## PRPF6 interactome in human iPSC-derived neural stem cells

Pre-mRNA-processing factor 6 (PRPF6) is a core component of the U4/U6.U5 tri-snRNP, the particle that joins the spliceosome during assembly. The study links variants in PRPF6 to periventricular heterotopia, a malformation in which neurons fail to migrate away from the ventricles. A monoclonal PRPF6 antibody on Protein G beads was used to pull down PRPF6 and its partners from lysates of neural stem cells derived from human induced pluripotent stem cells after 15 days of culture. The comparison is with beads carried through the same procedure without antibody.

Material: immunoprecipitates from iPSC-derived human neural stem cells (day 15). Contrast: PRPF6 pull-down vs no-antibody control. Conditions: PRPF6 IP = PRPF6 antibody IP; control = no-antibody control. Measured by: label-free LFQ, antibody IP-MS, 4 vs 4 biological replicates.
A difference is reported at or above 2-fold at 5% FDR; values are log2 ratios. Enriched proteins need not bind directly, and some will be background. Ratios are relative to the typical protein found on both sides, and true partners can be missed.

Of 1318 proteins compared, 84 were enriched.

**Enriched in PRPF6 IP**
  NUDT21, Cleavage and polyadenylation specificity factor subunit 5 — +7.9
  UBR5, E3 ubiquitin-protein ligase UBR5 — +6.4
  PRPF6, Pre-mRNA-processing factor 6 — +5.9
  TMEM33, Transmembrane protein 33 — +5.0
  LRP1, Prolow-density lipoprotein receptor-related protein 1 — +4.5
  THRAP3, Thyroid hormone receptor-associated protein 3 — +4.3
  VIRMA, Protein virilizer homolog — +4.2
  TRA2B, Transformer-2 protein homolog beta — +3.1
  NEFM, Neurofilament medium polypeptide — +3.1
  SRSF7, Serine/arginine-rich splicing factor 7 — +3.0
  VIM, Vimentin — +2.9
  RALY, RNA-binding protein Raly — +2.8
  INA, Alpha-internexin — +2.8
  ERH, Enhancer of rudimentary homolog — +2.8
  PRPF8, Pre-mRNA-processing-splicing factor 8 — +2.6
  SNRNP200, U5 small nuclear ribonucleoprotein 200 kDa helicase — +2.6
  RBMX/RBMXL1, RNA-binding motif protein, X chromosome — +2.4
  SRSF1, Serine/arginine-rich splicing factor 1 — +2.4
  NES, Nestin — +2.3
  EFTUD2, 116 kDa U5 small nuclear ribonucleoprotein component — +2.3
  HNRNPC, Heterogeneous nuclear ribonucleoproteins C1/C2 — +2.3
  SRSF10, Serine/arginine-rich splicing factor 10 — +2.2
  RNPS1, RNA-binding protein with serine-rich domain 1 — +2.2
  SAP18, Histone deacetylase complex subunit SAP18 — +1.8
  SRSF9, Serine/arginine-rich splicing factor 9 — +1.8
  SRSF3, Serine/arginine-rich splicing factor 3 — +1.5
  RBM8A, RNA-binding protein 8A — +1.4
  SNRPD3, Small nuclear ribonucleoprotein Sm D3 — +1.3
  SNRPD1, Small nuclear ribonucleoprotein Sm D1 — +1.2
  SNRPG/SNRPGP15, Small nuclear ribonucleoprotein G — +1.2
  PNN, Pinin — +1.2
  LARP1, La-related protein 1 — +1.1
  EIF4A3, Eukaryotic initiation factor 4A-III — +1.0
  HNRNPH3, Heterogeneous nuclear ribonucleoprotein H3 — +1.0

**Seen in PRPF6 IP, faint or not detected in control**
  THOC2, THO complex subunit 2 — 4/4 replicates
  CPSF6, Cleavage and polyadenylation specificity factor subunit 6 — 4/4 replicates
  CPSF7, Cleavage and polyadenylation specificity factor subunit 7 — 4/4 replicates
  NCOA5, Nuclear receptor coactivator 5 — 4/4 replicates
  RPLP1, Large ribosomal subunit protein P1 — 4/4 replicates
  RPS27, Small ribosomal subunit protein eS27 — 4/4 replicates
  WTAP, Pre-mRNA-splicing regulator WTAP — 4/4 replicates
  GOLGB1, Golgin subfamily B member 1 — 4/4 replicates
  RBM6, RNA-binding protein 6 — 4/4 replicates
  WWP2, NEDD4-like E3 ubiquitin-protein ligase WWP2 — 4/4 replicates
  PPIB, Peptidyl-prolyl cis-trans isomerase B — 4/4 replicates
  SRSF6, Serine/arginine-rich splicing factor 6 — 4/4 replicates
  ZC3H13, Zinc finger CCCH domain-containing protein 13 — 4/4 replicates
  SNRPE, Small nuclear ribonucleoprotein E — 4/4 replicates
  TRA2A, Transformer-2 protein homolog alpha — 4/4 replicates
  ITCH, E3 ubiquitin-protein ligase Itchy homolog — 4/4 replicates
  PUS3, tRNA pseudouridine(38/39) synthase — 4/4 replicates
  CRTAP, Cartilage-associated protein — 4/4 replicates
  DDX23, Probable ATP-dependent RNA helicase DDX23 — 4/4 replicates
  SET/SETSIP, Protein SET — 4/4 replicates
  CBLL1, E3 ubiquitin-protein ligase Hakai — 4/4 replicates
  WWP1, NEDD4-like E3 ubiquitin-protein ligase WWP1 — 4/4 replicates
  NCBP1, Nuclear cap-binding protein subunit 1 — 4/4 replicates
  U2SURP, U2 snRNP-associated SURP motif-containing protein — 4/4 replicates
  ACIN1, Apoptotic chromatin condensation inducer in the nucleus — 4/4 replicates
  PRPF31, U4/U6 small nuclear ribonucleoprotein Prp31 — 4/4 replicates
  CEP162, Centrosomal protein of 162 kDa — 4/4 replicates
  NCBP2, Nuclear cap-binding protein subunit 2 — 4/4 replicates
  USP39, Ubiquitin carboxyl-terminal hydrolase 39 — 4/4 replicates
  RBM15, RNA-binding protein 15 — 4/4 replicates
  RCC2, Protein RCC2 — 4/4 replicates
  MAGOHB, Protein mago nashi homolog 2 — 4/4 replicates
  RPL35, Large ribosomal subunit protein uL29 — 4/4 replicates
  ZNF638, Zinc finger protein 638 — 4/4 replicates
  FANCL, E3 ubiquitin-protein ligase FANCL — 4/4 replicates
  PRPF4, U4/U6 small nuclear ribonucleoprotein Prp4 — 4/4 replicates
  CYB5B, Cytochrome b5 type B — 4/4 replicates
  SNW1, SNW domain-containing protein 1 — 4/4 replicates
  PRPF3, U4/U6 small nuclear ribonucleoprotein Prp3 — 4/4 replicates
  ZNF326, DBIRD complex subunit ZNF326 — 4/4 replicates
  PTPRA, Receptor-type tyrosine-protein phosphatase alpha — 4/4 replicates
  RBBP6, E3 ubiquitin-protein ligase RBBP6 — 4/4 replicates
  FIP1L1, Pre-mRNA 3'-end-processing factor FIP1 — 4/4 replicates
  ZC3H18, Zinc finger CCCH domain-containing protein 18 — 4/4 replicates
  SART1, U4/U6.U5 tri-snRNP-associated protein 1 — 4/4 replicates
  EIF2AK2, Interferon-induced, double-stranded RNA-activated protein kinase — 4/4 replicates
  CPSF3, Cleavage and polyadenylation specificity factor subunit 3 — 4/4 replicates
  CPSF1, Cleavage and polyadenylation specificity factor subunit 1 — 4/4 replicates
  FABP7, Fatty acid-binding protein, brain — 4/4 replicates
  LUC7L3, Luc7-like protein 3 — 4/4 replicates

The U5 snRNP core (PRPF8, SNRNP200, EFTUD2) co-purifies with PRPF6, as expected for a tri-snRNP component. Also enriched are SR proteins, exon junction complex members (EIF4A3, RBM8A, RNPS1, SAP18), the m6A writer subunits VIRMA and WTAP, and the cleavage factor Im subunits NUDT21, CPSF6 and CPSF7. Secretory and extracellular proteins such as LRP1 are unexpected partners for a nuclear splicing factor and may reflect nonspecific binding.